Neurospora crassa NCU02533, DNA-directed RNA polymerase I and III polypeptide

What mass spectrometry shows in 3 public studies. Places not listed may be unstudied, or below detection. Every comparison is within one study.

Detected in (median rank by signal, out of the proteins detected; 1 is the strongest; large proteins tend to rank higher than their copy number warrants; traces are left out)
  cultured cells: #830 of 3200 (2 studies, 700 to 960)
  mycelium: #1200 of 3600 (1 study)
  conidia: #1300 of 3600 (1 study)